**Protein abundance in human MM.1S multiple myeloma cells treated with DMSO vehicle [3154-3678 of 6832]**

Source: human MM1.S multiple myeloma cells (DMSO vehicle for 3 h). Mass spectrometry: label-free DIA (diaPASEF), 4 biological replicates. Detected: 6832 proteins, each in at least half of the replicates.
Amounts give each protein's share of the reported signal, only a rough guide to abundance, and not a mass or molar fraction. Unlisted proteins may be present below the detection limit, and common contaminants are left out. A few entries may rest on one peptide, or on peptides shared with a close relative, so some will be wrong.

| gene name | amount (ppm) |
| --- | --- |
| MAN2B1 | 41 |
| TXLNG | 41 |
| RABEPK | 41 |
| NCK2 | 41 |
| HIRIP3 | 41 |
| ACOX1 | 41 |
| USP48 | 41 |
| KEAP1 | 41 |
| CINP | 41 |
| JAGN1 | 41 |
| SDCBP | 40 |
| DOCK4 | 40 |
| CD151 | 40 |
| FHIT | 40 |
| MRPS17 | 40 |
| COBLL1 | 40 |
| MECR | 40 |
| TSPAN3 | 40 |
| THUMPD3 | 40 |
| CCNB1 | 40 |
| PMF1 | 40 |
| FAM91A1 | 40 |
| RPP25L | 40 |
| LSM1 | 40 |
| CCM2 | 40 |
| POU2AF1 | 40 |
| CDC34 | 40 |
| RBM25 | 40 |
| DDX59 | 40 |
| ARIH2 | 40 |
| ERN1 | 40 |
| HYCC1 | 40 |
| SLAIN2 | 40 |
| ARHGAP27 | 40 |
| MTMR1 | 40 |
| SLC27A2 | 40 |
| PPP3CB | 40 |
| PLEKHA2 | 40 |
| MACROD1 | 40 |
| MDP1 | 40 |
| ELMOD2 | 40 |
| AKAP8L | 40 |
| HPF1 | 40 |
| TNPO2 | 40 |
| ROMO1 | 40 |
| ZNRF2 | 40 |
| OPTN | 40 |
| NFYA | 40 |
| NXF1 | 40 |
| PCID2 | 40 |
| PPFIA1 | 40 |
| DCTN6 | 40 |
| NSL1 | 40 |
| ATP6V1D | 40 |
| ZNF830 | 39 |
| STARD5 | 39 |
| BCL2L11 | 39 |
| TMEM259 | 39 |
| YEATS4 | 39 |
| PUM3 | 39 |
| ILK | 39 |
| UPF2 | 39 |
| NVL | 39 |
| PPIL2 | 39 |
| MTPN | 39 |
| CRELD2 | 39 |
| RTN3 | 39 |
| TTC9C | 39 |
| GATM | 39 |
| ZMYND8 | 39 |
| TPST2 | 39 |
| ALG6 | 39 |
| TRAPPC8 | 39 |
| MRPS12 | 39 |
| SLC2A1 | 39 |
| CHEK2 | 39 |
| PUM1 | 39 |
| UQCR11 | 39 |
| POLR1D | 39 |
| DHX38 | 39 |
| SNX27 | 39 |
| RB1 | 39 |
| ELL | 39 |
| UTP25 | 39 |
| PPHLN1 | 39 |
| DDX24 | 39 |
| USP19 | 39 |
| ZNF598 | 39 |
| C15orf40 | 39 |
| REPS1 | 39 |
| WDR44 | 39 |
| HIRA | 39 |
| LMF2 | 39 |
| RAMAC | 39 |
| GID8 | 39 |
| RBM27 | 39 |
| GBP1 | 39 |
| MGAT2 | 39 |
| DDX50 | 39 |
| PIGU | 39 |
| CNOT11 | 39 |
| DENR | 39 |
| INSR | 39 |
| NFS1 | 39 |
| SLC35E1 | 39 |
| CDK17 | 39 |
| PPP1R9B | 38 |
| CCDC51 | 38 |
| OXA1L | 38 |
| LUC7L | 38 |
| TIMMDC1 | 38 |
| GPX7 | 38 |
| BRD7 | 38 |
| UTP3 | 38 |
| POLR1E | 38 |
| FAM107B | 38 |
| COMMD2 | 38 |
| GTF3C2 | 38 |
| RWDD1 | 38 |
| ACP6 | 38 |
| VPS13A | 38 |
| DSP | 38 |
| MSRA | 38 |
| SMAD4 | 38 |
| YIF1A | 38 |
| GLYR1 | 38 |
| SH3BP1 | 38 |
| TTF1 | 38 |
| STX5 | 38 |
| RAB8B | 38 |
| NCAPG2 | 38 |
| SHPK | 38 |
| EARS2 | 38 |
| PTBP3 | 38 |
| ARFGEF2 | 38 |
| EPHX2 | 38 |
| RSL24D1 | 38 |
| PLEKHO2 | 38 |
| AURKB | 38 |
| SNF8 | 38 |
| OSTM1 | 38 |
| MTCH1 | 38 |
| ERI1 | 38 |
| COMMD8 | 38 |
| LSM14B | 38 |
| GNL2 | 38 |
| AACS | 38 |
| FLYWCH1 | 38 |
| QPCT | 38 |
| TBC1D5 | 38 |
| MTM1 | 38 |
| RBM47 | 38 |
| RAB5IF | 38 |
| REPIN1 | 38 |
| POLR2F | 37 |
| HEATR3 | 37 |
| SLC25A15 | 37 |
| CYB5R4 | 37 |
| ACY1 | 37 |
| NOL9 | 37 |
| SCAF11 | 37 |
| DIMT1 | 37 |
| AAMP | 37 |
| STX17 | 37 |
| UBE2G2 | 37 |
| LSR | 37 |
| SRGN | 37 |
| WASH3P/WASH2P | 37 |
| BRI3BP | 37 |
| NMRK1 | 37 |
| TBK1 | 37 |
| RIF1 | 37 |
| THNSL1 | 37 |
| ETFDH | 37 |
| MAIP1 | 37 |
| THG1L | 37 |
| HIP1R | 37 |
| TMEM97 | 37 |
| MRPL27 | 37 |
| CCDC50 | 37 |
| UTP20 | 37 |
| FBXO22 | 37 |
| NCAPH2 | 37 |
| NDE1 | 37 |
| CNOT9 | 37 |
| PUS1 | 37 |
| BCL7B | 37 |
| COX6A1 | 37 |
| CSNK1D | 37 |
| GPHN | 37 |
| METTL2B | 37 |
| FBXO3 | 37 |
| SRGAP2 | 37 |
| PTTG1IP | 37 |
| SLC25A19 | 37 |
| PGGT1B | 37 |
| UTP6 | 36 |
| NBN | 36 |
| SS18 | 36 |
| FER | 36 |
| TERF2 | 36 |
| SNX18 | 36 |
| STX12 | 36 |
| ARL6IP4 | 36 |
| HELLS | 36 |
| TATDN1 | 36 |
| NBEAL2 | 36 |
| ELF1 | 36 |
| USP13 | 36 |
| ITGAL | 36 |
| GPRIN3 | 36 |
| VPS53 | 36 |
| UTP15 | 36 |
| PLXNC1 | 36 |
| GPR108 | 36 |
| MBD3 | 36 |
| EMC10 | 36 |
| ZCCHC8 | 36 |
| POU2F1 | 36 |
| AAK1 | 36 |
| MGST1 | 36 |
| PTPN11 | 36 |
| EIF4ENIF1 | 36 |
| NUDCD1 | 36 |
| CARMIL2 | 36 |
| PYROXD1 | 36 |
| DIS3 | 36 |
| CDC23 | 36 |
| FIBP | 36 |
| COMMD10 | 36 |
| BICD1 | 36 |
| WASHC2A | 36 |
| CYRIA | 36 |
| VPS18 | 36 |
| CDKAL1 | 36 |
| PRPF3 | 36 |
| ATG7 | 36 |
| GTPBP10 | 36 |
| RAB9A | 36 |
| MIER1 | 36 |
| FBXO7 | 36 |
| GCLC | 36 |
| SCRN2 | 36 |
| RPUSD2 | 36 |
| PTPRA | 36 |
| ARHGAP17 | 36 |
| KLC2 | 36 |
| NEK9 | 36 |
| SURF6 | 36 |
| COMMD4 | 36 |
| HDHD2 | 36 |
| SYAP1 | 36 |
| SUGP1 | 36 |
| IMP4 | 36 |
| RPE | 36 |
| GTF3C1 | 36 |
| WIPI1 | 36 |
| RBM7 | 36 |
| TAF9B | 36 |
| QTRT2 | 36 |
| GLG1 | 35 |
| SLC33A1 | 35 |
| ALDH1A2 | 35 |
| HSD17B11 | 35 |
| UBR5 | 35 |
| COIL | 35 |
| NUDT1 | 35 |
| ERMP1 | 35 |
| ARHGEF12 | 35 |
| DHX16 | 35 |
| SIN3A | 35 |
| CDCA7L | 35 |
| C17orf75 | 35 |
| PHRF1 | 35 |
| P3H1 | 35 |
| POLR2L | 35 |
| HK1 | 35 |
| TMX4 | 35 |
| STX6 | 35 |
| PUM2 | 35 |
| SMG8 | 35 |
| PDXP | 35 |
| YIPF4 | 35 |
| PLRG1 | 35 |
| IFT27 | 35 |
| MAPK1IP1L | 35 |
| C8orf33 | 35 |
| TBC1D1 | 35 |
| KMT2B | 35 |
| PDCD2L | 35 |
| ADD2 | 35 |
| IMP3 | 35 |
| INTS9 | 35 |
| ORMDL2 | 35 |
| NIPBL | 35 |
| XPO5 | 35 |
| VWA8 | 35 |
| NMNAT1 | 35 |
| CTNNA1 | 35 |
| PI4KA | 35 |
| C2orf49 | 35 |
| GLE1 | 35 |
| SYK | 35 |
| RIOX2 | 35 |
| SMARCD1 | 35 |
| TM9SF4 | 35 |
| CUL5 | 35 |
| ZNF326 | 35 |
| DBT | 35 |
| TTC4 | 35 |
| MMAB | 35 |
| HLA-E | 35 |
| NARS2 | 35 |
| ARMC8 | 35 |
| MZT2B | 35 |
| AFTPH | 35 |
| TUBGCP2 | 35 |
| PAXBP1 | 35 |
| MFF | 35 |
| COX19 | 35 |
| USP15 | 34 |
| ATP2B1 | 34 |
| URI1 | 34 |
| SMARCAD1 | 34 |
| GLIPR2 | 34 |
| SLFN13 | 34 |
| SDHC | 34 |
| PSMG4 | 34 |
| SLC38A5 | 34 |
| CAV1 | 34 |
| KLC4 | 34 |
| ACBD6 | 34 |
| SRCAP | 34 |
| UTP18 | 34 |
| INPPL1 | 34 |
| CDK14 | 34 |
| UBXN6 | 34 |
| NSUN4 | 34 |
| CYTIP | 34 |
| COMMD7 | 34 |
| NT5C | 34 |
| SRA1 | 34 |
| TAB1 | 34 |
| STX16 | 34 |
| GOLIM4 | 34 |
| PLGRKT | 34 |
| BRCC3 | 34 |
| CRLF3 | 34 |
| LDLRAP1 | 34 |
| MKRN2 | 34 |
| NT5DC3 | 34 |
| AKAP1 | 34 |
| GGA2 | 34 |
| SMARCA4 | 34 |
| TMEM214 | 34 |
| BPNT2 | 34 |
| UBTF | 34 |
| ANAPC7 | 34 |
| SYF2 | 34 |
| PFN2 | 34 |
| FDX1 | 34 |
| SLC12A4 | 34 |
| PRIM1 | 34 |
| RCOR3 | 34 |
| WWP2 | 34 |
| ASPSCR1 | 34 |
| NR3C1 | 34 |
| YY1 | 34 |
| MED23 | 34 |
| BECN1 | 34 |
| MVD | 34 |
| ACSF3 | 34 |
| PPP2R5D | 34 |
| BNIP1 | 34 |
| PHC1 | 34 |
| POLR1A | 34 |
| CLN6 | 34 |
| VMP1 | 34 |
| NDC80 | 34 |
| MAP2K6 | 33 |
| SLC25A24 | 33 |
| PRKAA1 | 33 |
| IGDCC4 | 33 |
| MVB12A | 33 |
| ERI3 | 33 |
| DYNC1LI2 | 33 |
| ZFP36L2 | 33 |
| TGFBRAP1 | 33 |
| TOMM5 | 33 |
| ITPR3 | 33 |
| GGA3 | 33 |
| TUBB1 | 33 |
| RIOK3 | 33 |
| GNPAT | 33 |
| DCUN1D5 | 33 |
| CMTM6 | 33 |
| DNAJC2 | 33 |
| GPR89A/GPR89B | 33 |
| KIFC1 | 33 |
| APOL3 | 33 |
| PRR15 | 33 |
| PPT1 | 33 |
| SIRT5 | 33 |
| POP7 | 33 |
| FTSJ1 | 33 |
| MCC | 33 |
| RBMX2 | 33 |
| SAAL1 | 33 |
| NOL11 | 33 |
| TBC1D13 | 33 |
| VAPB | 33 |
| FUNDC2 | 33 |
| SCFD2 | 33 |
| MTIF2 | 33 |
| NECAP1 | 33 |
| NOL8 | 33 |
| LAX1 | 33 |
| PACSIN1 | 33 |
| CFAP91 | 33 |
| ALG11 | 33 |
| TIMM17B | 33 |
| ABCB10 | 33 |
| RSRC2 | 33 |
| ACAP1 | 33 |
| ABT1 | 33 |
| KIAA2013 | 33 |
| CSNK2A2 | 33 |
| GINS4 | 33 |
| RIPK1 | 33 |
| YARS2 | 33 |
| MBOAT7 | 33 |
| TMA16 | 33 |
| CHDH | 32 |
| HDHD3 | 32 |
| GPN1 | 32 |
| TMEM115 | 32 |
| PTGR3 | 32 |
| GSK3A | 32 |
| RHOB | 32 |
| PCNT | 32 |
| TRRAP | 32 |
| MT-ND5 | 32 |
| ATP5MJ | 32 |
| ARMT1 | 32 |
| EIPR1 | 32 |
| CRYZ | 32 |
| AURKAIP1 | 32 |
| MAPK8 | 32 |
| ZNHIT2 | 32 |
| RBM19 | 32 |
| CSNK1G2 | 32 |
| BRD2 | 32 |
| AGO2 | 32 |
| RDH11 | 32 |
| ALDH4A1 | 32 |
| ROCK1 | 32 |
| DNMT1 | 32 |
| AQP3 | 32 |
| HSH2D | 32 |
| SCLY | 32 |
| NOL10 | 32 |
| MARS2 | 32 |
| MORC2 | 32 |
| KIAA1217 | 32 |
| PPP4R1 | 32 |
| PCF11 | 32 |
| CLASP2 | 32 |
| SELENOO | 32 |
| YIPF3 | 32 |
| GEMIN4 | 32 |
| WASHC5 | 32 |
| PCCB | 32 |
| EIF2B2 | 32 |
| GSK3B | 32 |
| NRBF2 | 32 |
| NHEJ1 | 32 |
| EI24 | 32 |
| CCL3 | 32 |
| YIF1B | 32 |
| EGLN1 | 32 |
| IL6ST | 32 |
| PPIL4 | 32 |
| IGSF8 | 32 |
| AP3M2 | 32 |
| SIPA1 | 32 |
| C1orf122 | 31 |
| ANKRD10 | 31 |
| PPP1R12C | 31 |
| GFM2 | 31 |
| CLYBL | 31 |
| GOLM2 | 31 |
| ASRGL1 | 31 |
| ZMAT2 | 31 |
| JUP | 31 |
| KRI1 | 31 |
| ARHGAP10 | 31 |
| KTI12 | 31 |
| BRK1 | 31 |
| TRIM27 | 31 |
| AP3B2 | 31 |
| VRK1 | 31 |
| AKR1B15 | 31 |
| MED20 | 31 |
| CUSTOS | 31 |
| PRKACA | 31 |
| GOSR2 | 31 |
| SLC26A6 | 31 |
| ARSB | 31 |
| MIEF1 | 31 |
| BAZ1B | 31 |
| IBA57 | 31 |
| BABAM2 | 31 |
| GOLPH3L | 31 |
| NUDT16L1 | 31 |
| TPRKB | 31 |
| DENND1B | 31 |
| GTF2E1 | 31 |
| Mgu | 31 |
| LIPA | 31 |
| HEATR5B | 31 |
| ETFA | 31 |
| RUFY3 | 31 |
| NFKBIB | 31 |
| DTNBP1 | 31 |
| SUDS3 | 31 |